Reticulon-4 receptor-like 2 (Rtn4rl2) in Mus musculus

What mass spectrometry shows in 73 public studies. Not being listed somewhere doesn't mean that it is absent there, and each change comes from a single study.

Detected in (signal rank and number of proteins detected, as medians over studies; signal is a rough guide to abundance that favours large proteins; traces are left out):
cerebrospinal fluid [rank 560 of 1800 (5 studies, 390 to 770)]
hippocampal neurons [rank 1800 of 7300 (2 studies, 1600 to 1900)]
primary neurons [rank 2200 of 9200 (1 study)]
pulmonary artery smooth muscle cells [rank 1400 of 2200 (1 study)]
dentate gyrus [rank 2200 of 3800 (2 studies, 1900 to 2400)]
cerebral cortex [rank 2900 of 6800 (7 studies, 1900 to 4500)]
hypothalamus [rank 3200 of 6600 (2 studies, 2900 to 3500)]
hippocampus [rank 3200 of 6000 (17 studies, middle half 2600 to 3900)]
hippocampal graft (Homo sapiens with Mus musculus) [rank 3700 of 7600 (1 study)]
retina [rank 3300 of 6100 (3 studies, 2500 to 3900)]
cortex [rank 3500 of 6700 (1 study)]
brain [rank 3500 of 6300 (16 studies, middle half 3000 to 4000)]
podocytes [rank 3800 of 7400 (1 study)]
cortical neurons [rank 3700 of 6500 (4 studies, 2100 to 3800)]
striatum [rank 3900 of 7200 (2 studies, 3800 to 4000)]
prefrontal cortex [rank 3900 of 6200 (3 studies, 2700 to 4300)]
hepatoma cells [rank 4900 of 8600 (1 study)]
lung [rank 4400 of 6300 (1 study)]

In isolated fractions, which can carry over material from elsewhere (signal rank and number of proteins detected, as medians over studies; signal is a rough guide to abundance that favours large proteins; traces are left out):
brain, extracellular vesicles [rank 1100 of 3700 (1 study)]

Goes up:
cerebrospinal fluid of 3-month-old C57BL/6J mice | pexidartinib (PLX3397) microglia depletion vs untreated control | 3.1x (n=9)
lung of adult C57BL/6J mice | bleomycin (21 days) vs PBS, in wild type | 1.3x (n=3)
sciatic nerve of C57BL/6J mice | 14-week-old vs 4-week-old females | 1.6x (n=3)

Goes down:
cerebrospinal fluid of mice | A30P alpha-synuclein transgenic vs wild type, at 18 months of age | 1.7x (n=6)
cultured dorsal root ganglion explants of adult wild-type mice | oxaliplatin (50 uM, 48 h) vs vehicle | 1.8x (n=4)
outer nuclear layer of retinas from 2.5-month-old mice | rod-specific Vhl knockout vs control | 4.8x (n=6)
sciatic nerve of 4-week-old male mice | spared nerve injury vs sham surgery, 14 days after | 1.5x (n=6)

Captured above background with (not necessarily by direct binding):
primary hippocampal neurons from wild-type neonatal mice cultured to DIV12, biotinylated by antibody-guided proximity labeling | anti-IgLON5 antibody-induced IgLON5 cluster proximity labeling vs control IgG labeling | 28x (n=4)